# Acetyllysine

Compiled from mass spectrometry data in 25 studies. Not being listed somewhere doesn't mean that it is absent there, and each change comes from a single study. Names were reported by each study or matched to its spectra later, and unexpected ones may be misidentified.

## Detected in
* infected red blood cells (Plasmodium falciparum with Homo sapiens): 10 studies
* cultured cells (Escherichia coli): 1 study
* blood plasma (Homo sapiens): 1 study
* breast milk (Homo sapiens): 1 study
* urine (Homo sapiens): 1 study
* feces (Homo sapiens): 1 study
* blood serum (Homo sapiens): 1 study
* MIA PaCa-2 cells (Homo sapiens): 1 study
* cecal contents (Mus musculus): 1 study
* stress erythroid progenitors (Mus musculus): 1 study
* hematopoietic stem and progenitor cells (Mus musculus): 1 study
* CD8+ T cells (Mus musculus): 1 study
* blood serum (Mus musculus): 1 study
* cultured cells (Plasmodium falciparum): 1 study
* infected red blood cells (Plasmodium falciparum): 1 study

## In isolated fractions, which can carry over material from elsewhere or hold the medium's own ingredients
* cardiac fibroblasts, culture medium (Homo sapiens): 1 study

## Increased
* P. falciparum-infected vs uninfected red blood cells, both untreated [magnetically purified Plasmodium falciparum 3D7 trophozoite-infected human red blood cells vs uninfected human red blood cells]: 11× (n=3, technical repeats)

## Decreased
* MMV019721 (10x IC50, 2.5 h) vs untreated [magnetically enriched Plasmodium falciparum 3D7-infected human red blood cells in culture]: 2.4× (n=6)
* MMV084978 (10x IC50, 2.5 h) vs untreated [magnetically enriched Plasmodium falciparum 3D7-infected human red blood cells in culture]: 2.2× (n=6)
* MLN0128 (10x IC50, 2.5 h) vs untreated [MACS-purified trophozoite-stage Plasmodium falciparum 3D7-infected human red blood cells]: 4.7× (n=3)
* halofuginone (10x IC50, 2.5 h) vs no drug [purified 3D7 Plasmodium falciparum-infected human red blood cells]: 1.5× (n=3)
* TCMDC-124553 (10x IC50, 2.5 h) vs no drug [purified 3D7 Plasmodium falciparum-infected human red blood cells]: 2.3× (n=3)
* AZD0156 (10x IC50, 2.5 h) vs no drug [magnetically purified Plasmodium falciparum 3D7-infected red blood cells]: 2.3× (n=3)
* ZY19489 (10x IC50, 2.5 h) vs no drug [MACS-purified trophozoite-stage Plasmodium falciparum Dd2 infected red blood cells]: 2.6× (n=3)
* tadalafil analogue compound 19 (10x IC50, 2.5 h) vs DMSO [magnet-purified Plasmodium falciparum 3D7-infected human red blood cells]: 16× (n=3, technical repeats)
* tadalafil analogue compound 33 (10x IC50, 2.5 h) vs DMSO [magnet-purified Plasmodium falciparum 3D7-infected human red blood cells]: 2.9× (n=3, technical repeats)
* tadalafil analogue compound 35 (10x IC50, 2.5 h) vs DMSO [magnet-purified Plasmodium falciparum 3D7-infected human red blood cells]: 8.8× (n=3, technical repeats)
* tadalafil analogue compound 4 (10x IC50, 2.5 h) vs DMSO [magnet-purified Plasmodium falciparum 3D7-infected human red blood cells]: 8.2× (n=3, technical repeats)